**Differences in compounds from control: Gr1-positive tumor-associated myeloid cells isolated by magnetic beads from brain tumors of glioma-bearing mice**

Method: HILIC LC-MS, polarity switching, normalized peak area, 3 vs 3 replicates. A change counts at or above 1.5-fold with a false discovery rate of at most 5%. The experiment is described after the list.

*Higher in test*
Metabolite,Fold
AICAR,11x
3-Ureidopropionic acid,7.5x
Argininosuccinic acid,6.9x
GTP,6.4x
Hexosamine phosphate,5.5x
dCTP,5.2x
Histamine,4.3x
Phosphocreatine,3.9x
Cystathionine,3.1x
Fructose 6-phosphate or Glucose 1-phosphate or Glucose 6-phosphate,3x
Mevalonic acid,2.9x
"Fructose 1,6-bisphosphate or Fructose 2,6-bisphosphate",2.6x
GABA,2.6x
Thymine,2.4x
Lactic acid,2.3x
Thiamine,2.3x
GDP,2.2x
Pantothenic acid,2.1x
Kynurenine,2.1x
Glyceric acid,2.1x
N-Acetylhexosamine,2x
Pyruvic acid,2x
Phosphoserine,1.8x
N-Acetylglucosamine 1-phosphate or N-Acetylglucosamine 6-phosphate,1.7x
Sedoheptulose 7-phosphate,1.6x
Uric acid,1.6x

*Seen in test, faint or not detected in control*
Name,Replicates detected
1-Methylnicotinamide,3/3
Citrulline,3/3

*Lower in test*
Molecule,Fold
Guanidoacetic acid,11x
Guanosine,5.3x
6-Methylnicotinamide,5.3x
"Arabinono-1,4-lactone",5.2x
Deoxyuridine,5.2x
Hydroxyproline or 5-Aminolevulinic acid or N-Acetyl-beta-alanine,4.7x
Guanine,4.2x
3-Methylguanine or 7-Methylguanine,3.5x
Acetylcholine,3.4x
Phenylalanine,3.2x
AMP or dGMP,3x
beta-Alanine,2.6x
Ornithine,2.6x
Hydroxy-1-pyrroline-5-carboxylic acid,2.5x
Tryptophan,2.5x
Uridine,2.5x
Glutamine,2.5x
N-Acetylserine,2.5x
NG-Monomethyl-L-arginine,2.4x
Galactonic acid or Gluconic acid,2.2x
Homoserine or Threonine,2.2x
Histidine,2.2x
Spermidine,2x
Urea,2x
Phosphocholine,1.9x
gamma-Butyrobetaine,1.7x
Lysine,1.6x
Methionine,1.6x
Leucine or Isoleucine,1.6x

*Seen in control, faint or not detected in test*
Compound,Replicates detected
Mesaconic acid,3/3
Glycylglycine,3/3
N-Acetylglutamic acid,3/3

The comparison: radiation plus nanoparticle therapy vs radiation alone. Glioma-bearing mice were irradiated with 9 Gy either alone or together with a bispecific lipid nanoparticle that carries antibodies against CD47 and PD-L1 and is loaded with diABZI, a synthetic agonist of the STING innate immune pathway. The nanoparticle is meant to tether tumor-associated myeloid cells to glioma cells, block two immune checkpoints and trigger interferon signalling after tumor engulfment. Gr1-positive myeloid cells were then isolated from the tumors with magnetic beads, and their polar metabolites were measured by HILIC mass spectrometry.

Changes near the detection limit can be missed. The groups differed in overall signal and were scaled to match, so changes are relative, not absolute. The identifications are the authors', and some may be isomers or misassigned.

Arginine handling shifts with combined treatment: citrulline is detected only in treated cells, argininosuccinate rises, and ornithine and urea fall. This pattern fits a move from arginase toward nitric oxide synthase, and the rise in kynurenine fits interferon-driven tryptophan catabolism. Glycolytic intermediates such as hexose phosphates, fructose bisphosphate, pyruvate and lactate are also higher; because Gr1-positive cells are a mixed population, part of the change could come from altered proportions of neutrophils and monocytic cells.